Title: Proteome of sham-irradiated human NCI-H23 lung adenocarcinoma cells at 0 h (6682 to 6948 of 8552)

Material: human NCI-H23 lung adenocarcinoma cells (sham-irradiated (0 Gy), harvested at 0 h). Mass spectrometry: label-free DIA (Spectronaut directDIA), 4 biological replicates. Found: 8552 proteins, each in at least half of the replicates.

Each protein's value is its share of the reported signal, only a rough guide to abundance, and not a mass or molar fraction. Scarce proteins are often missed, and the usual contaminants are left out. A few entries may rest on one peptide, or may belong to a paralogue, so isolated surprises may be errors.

rank	gene_name	share (ppm)	detected_in
6682	ABL2	4.3	4/4
6683	COL6A2	4.3	4/4
6684	MAFK	4.3	3/4
6685	ARHGEF5	4.3	4/4
6686	PLEK2	4.3	4/4
6687	ARHGAP27	4.3	4/4
6688	RWDD1	4.3	4/4
6689	GPN1	4.3	4/4
6690	TAPT1	4.3	4/4
6691	SH3BGRL	4.3	4/4
6692	SMAP	4.3	4/4
6693	SRCIN1	4.3	4/4
6694	SORL1	4.3	4/4
6695	WDR4	4.3	4/4
6696	VASN	4.3	4/4
6697	MYD88	4.3	4/4
6698	CENPT	4.3	3/4
6699	RIOK2	4.3	4/4
6700	NAA16	4.3	4/4
6701	ATPSCKMT	4.3	4/4
6702	REXO1	4.3	4/4
6703	EMILIN2	4.3	4/4
6704	PRRX2	4.3	4/4
6705	COL4A2	4.3	4/4
6706	GEN1	4.3	4/4
6707	GARIN5B	4.3	4/4
6708	TAB2	4.3	4/4
6709	BAG1	4.2	4/4
6710	POLR3B	4.2	4/4
6711	PDLIM4	4.2	4/4
6712	TSC22D2	4.2	4/4
6713	RXYLT1	4.2	4/4
6714	TSKU	4.2	4/4
6715	TRERF1	4.2	4/4
6716	ENGASE	4.2	4/4
6717	LAMA5	4.2	4/4
6718	CTNNBIP1	4.2	4/4
6719	AAMDC	4.2	4/4
6720	AVEN	4.2	4/4
6721	DCAF4	4.2	4/4
6722	GALNT4	4.2	4/4
6723	EPG5	4.2	4/4
6724	USP6NL	4.2	4/4
6725	URGCP	4.2	4/4
6726	BHLHE41	4.2	4/4
6727	IQCB1	4.2	4/4
6728	EDEM1	4.2	3/4
6729	RNF13	4.2	4/4
6730	HOMER1	4.2	4/4
6731	CR2	4.2	3/4
6732	CLN3	4.2	4/4
6733	WDFY3	4.2	4/4
6734	BACE2	4.2	4/4
6735	PAM	4.2	4/4
6736	USP20	4.2	4/4
6737	TNK2	4.2	4/4
6738	SLC25A38	4.2	4/4
6739	BLTP3B	4.2	4/4
6740	MCRS1	4.2	4/4
6741	DAP	4.2	3/4
6742	AP4B1	4.2	4/4
6743	SMIM1	4.1	4/4
6744	ELF2	4.1	4/4
6745	GFER	4.1	4/4
6746	ASB1	4.1	4/4
6747	LDLRAP1	4.1	4/4
6748	TRIM65	4.1	4/4
6749	RBM18	4.1	4/4
6750	GBA2	4.1	4/4
6751	NGLY1	4.1	4/4
6752	FKBPL	4.1	3/4
6753	ADGRL1	4.1	4/4
6754	FHIP2B	4.1	4/4
6755	PAXIP1	4.1	4/4
6756	CENPU	4.1	4/4
6757	DNAJB5	4.1	4/4
6758	SLC26A10P	4.1	4/4
6759	HLCS	4.1	3/4
6760	ZCCHC17	4.1	4/4
6761	VPS8	4.1	4/4
6762	DENND4B	4.1	3/4
6763	SNAPC4	4.1	4/4
6764	SNX19	4.1	4/4
6765	OR2T11	4.1	4/4
6766	KCTD12	4.1	4/4
6767	ASF1A	4.1	4/4
6768	TRAF7	4.1	4/4
6769	SPRY2	4.1	4/4
6770	IFT22	4.1	4/4
6771	AGMAT	4.1	4/4
6772	COX6A1	4.1	4/4
6773	ALDH1L2	4.1	4/4
6774	ZC3H10	4.1	4/4
6775	CRELD1	4.1	4/4
6776	ITFG1	4.1	4/4
6777	SLC2A6	4.1	2/4
6778	SEMA4D	4.1	2/4
6779	C1orf53	4.1	3/4
6780	BPGM	4	4/4
6781	SLC66A2	4	3/4
6782	SINHCAF	4	4/4
6783	NAF1	4	4/4
6784	SLC12A7	4	4/4
6785	TTC3	4	3/4
6786	GPR37	4	4/4
6787	NARF	4	3/4
6788	GDAP1	4	4/4
6789	STXBP4	4	4/4
6790	APPL2	4	4/4
6791	AKIRIN2	4	3/4
6792	BGN	4	4/4
6793	APAF1	4	4/4
6794	PIAS1	4	4/4
6795	ITGB3BP	4	3/4
6796	ADIPOR2	4	4/4
6797	KCNAB2	4	4/4
6798	EPB41L5	4	4/4
6799	NKIRAS2	4	4/4
6800	CLK1	4	3/4
6801	SELENOH	4	4/4
6802	TP53I3	4	4/4
6803	PEX10	4	4/4
6804	ANO8	4	4/4
6805	ADCY9	4	3/4
6806	KPTN	4	3/4
6807	KDM4B	4	4/4
6808	TAS2R1	4	4/4
6809	WDR83	4	3/4
6810	KIR3DX1	4	3/4
6811	JUN	4	4/4
6812	FAM171A1	4	4/4
6813	CERCAM	4	4/4
6814	TTC39C	4	4/4
6815	ZDHHC12	4	4/4
6816	SDR39U1	4	4/4
6817	ALKBH3	4	4/4
6818	ZFAND1	4	3/4
6819	FBXO9	4	4/4
6820	CTSV	4	4/4
6821	SPG11	3.9	4/4
6822	KIF20B	3.9	4/4
6823	KCTD14	3.9	4/4
6824	ICE2	3.9	4/4
6825	PM20D2	3.9	4/4
6826	PCGF3	3.9	4/4
6827	SAV1	3.9	4/4
6828	CTPS2	3.9	4/4
6829	PHLDB3	3.9	4/4
6830	GCAT	3.9	4/4
6831	CMTM8	3.9	4/4
6832	LONRF2	3.9	4/4
6833	TARS3	3.9	4/4
6834	MAP3K4	3.9	3/4
6835	DLG5	3.9	4/4
6836	TUBB2B	3.9	4/4
6837	MYH11	3.9	4/4
6838	RNF31	3.9	3/4
6839	AKAP11	3.9	4/4
6840	XRCC3	3.9	4/4
6841	UBR2	3.9	4/4
6842	CWF19L2	3.9	4/4
6843	HRH1	3.9	3/4
6844	DGKD	3.9	4/4
6845	TAF1D	3.9	3/4
6846	RFWD3	3.9	4/4
6847	NBEAL1	3.9	4/4
6848	NYAP2	3.9	4/4
6849	ASB6	3.9	4/4
6850	KIT	3.9	4/4
6851	PAXX	3.9	4/4
6852	RAB36	3.8	4/4
6853	MMP15	3.8	4/4
6854	TMEM132A	3.8	4/4
6855	EPB41L4B	3.8	4/4
6856	MIF4GD	3.8	4/4
6857	COL1A2	3.8	4/4
6858	AEBP2	3.8	4/4
6859	STYK1	3.8	3/4
6860	SKA2	3.8	4/4
6861	PLPP6	3.8	4/4
6862	ADSS1	3.8	4/4
6863	TRIM13	3.8	4/4
6864	TASOR	3.8	4/4
6865	COG3	3.8	4/4
6866	TUFT1	3.8	4/4
6867	TBC1D17	3.8	3/4
6868	C2orf92	3.8	3/4
6869	ABCD4	3.8	4/4
6870	POLL	3.8	4/4
6871	SPPL3	3.8	4/4
6872	NSL1	3.8	4/4
6873	CEP131	3.8	4/4
6874	FER	3.8	4/4
6875	FIZ1	3.8	4/4
6876	TRAIP	3.8	4/4
6877	ABRACL	3.8	4/4
6878	FAM185A	3.8	4/4
6879	EPCAM	3.8	4/4
6880	TINF2	3.8	4/4
6881	MYL2	3.8	3/4
6882	RAPGEF1	3.8	4/4
6883	DENND4C	3.8	4/4
6884	MTRFR	3.8	4/4
6885	CRAMP1	3.8	4/4
6886	KBTBD2	3.8	3/4
6887	FHDC1	3.8	2/4
6888	AGPAT4	3.8	4/4
6889	SLC43A2	3.8	4/4
6890	LYSMD1	3.8	4/4
6891	DIRAS1	3.8	4/4
6892	ZNFX1	3.8	4/4
6893	IER3	3.8	4/4
6894	ITGB1BP1	3.7	4/4
6895	HERC5	3.7	4/4
6896	AIG1	3.7	3/4
6897	AP4M1	3.7	4/4
6898	SCG2	3.7	3/4
6899	DYNC2LI1	3.7	4/4
6900	BRF2	3.7	4/4
6901	NFAT5	3.7	4/4
6902	STK35	3.7	4/4
6903	SDK1	3.7	4/4
6904	TAF13	3.7	3/4
6905	BICRAL	3.7	4/4
6906	EP400P1	3.7	4/4
6907	B4GALT4	3.7	4/4
6908	MLH3	3.7	4/4
6909	SIRT1	3.7	4/4
6910	ANXA3	3.7	4/4
6911	CENPE	3.7	4/4
6912	CREG1	3.7	4/4
6913	EFR3B	3.7	4/4
6914	PLEKHF1	3.7	4/4
6915	TOM1L2	3.7	4/4
6916	CLMP	3.7	4/4
6917	TCTN2	3.7	4/4
6918	S100A4	3.7	4/4
6919	WDR19	3.7	4/4
6920	CD99L2	3.7	4/4
6921	DGCR8	3.7	4/4
6922	GLRX2	3.7	4/4
6923	LYSMD3	3.7	4/4
6924	EFCAB14	3.7	4/4
6925	ZFAND5	3.7	4/4
6926	POLD4	3.7	3/4
6927	ZNF330	3.7	3/4
6928	SLC4A8	3.7	4/4
6929	RC3H1	3.7	4/4
6930	JRK	3.7	4/4
6931	UBN2	3.7	4/4
6932	TMEM231	3.6	4/4
6933	CEP128	3.6	4/4
6934	METAP1D	3.6	4/4
6935	FUT11	3.6	4/4
6936	SLC35D1	3.6	4/4
6937	UBL3	3.6	4/4
6938	TBC1D2B	3.6	4/4
6939	ARMC9	3.6	4/4
6940	TYW3	3.6	4/4
6941	FANCG	3.6	4/4
6942	ABTB2	3.6	3/4
6943	CARNMT1	3.6	4/4
6944	CRYBG1	3.6	4/4
6945	PANK2	3.6	3/4
6946	ASPN	3.6	3/4
6947	SVIL	3.6	4/4
6948	VGF	3.6	4/4